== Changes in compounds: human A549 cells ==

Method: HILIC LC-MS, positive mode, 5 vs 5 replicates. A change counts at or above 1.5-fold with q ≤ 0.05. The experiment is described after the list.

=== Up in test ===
Ornithine: 14-fold, 5/5 agree, q=3e-06; Citrulline: 13-fold, 5/5 agree, q=6e-09; Nicotinic acid: 6.5-fold, 5/5 agree, q=0.01; Glu-Gln: 3.5-fold, 5/5 agree, q=0.0001; Putrescine: 2.4-fold, 5/5 agree, q=3e-06; N8-Acetylspermidine: 2.3-fold, 5/5 agree, q=8e-07; N-Acetylputrescine: 2-fold, 5/5 agree, q=3e-05; Deoxyguanosine: 1.7-fold, 5/5 agree, q=0.004.
Glutamine: 1.7-fold, 5/5 agree, q=0.0001; Cystathionine: 1.6-fold, 5/5 agree, q=0.002; trans-4-Hydroxyproline: 1.6-fold, 5/5 agree, q=0.01; Indole-3-acetamide: 1.5-fold, 5/5 agree, q=0.05; Methionine sulfoxide: 1.5-fold, 5/5 agree, q=0.002.

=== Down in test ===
Arg-Arg: 2.7-fold, 5/5 agree, q=0.0001; Thr-Thr: 2.5-fold, 5/5 agree, q=1e-05; Arg-His: 2.4-fold, 5/5 agree, q=0.0001; Thr-Gly: 2-fold, 5/5 agree, q=0.0001; Pro-Asn: 1.9-fold, 5/5 agree, q=0.0002; Arg-Lys: 1.7-fold, 5/5 agree, q=0.006; Arginyl-tyrosine: 1.7-fold, 5/5 agree, q=0.005; Arginine: 1.7-fold, 5/5 agree, q=0.0001.

The two groups: Rickettsia parkeri infection (4 days) vs mock-infected. Human A549 lung epithelial cells were infected with the cytosolic bacterium Rickettsia parkeri for four days at 33 °C and compared with mock-infected cells cultured in parallel. Rickettsiae have shed many biosynthetic pathways and scavenge amino acids, nucleotides and cofactors from the host cytosol. Polar metabolites were extracted in methanol and measured by hydrophilic interaction chromatography with positive-mode mass spectrometry.

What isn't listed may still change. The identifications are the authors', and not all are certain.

The strongest increases are ornithine and citrulline, with putrescine, N-acetylputrescine and N8-acetylspermidine also higher while arginine and several arginine-containing dipeptides fall, pointing to increased arginine breakdown towards ornithine and polyamines. Nicotinic acid also rises several-fold. Infected extracts include bacterial as well as host metabolites.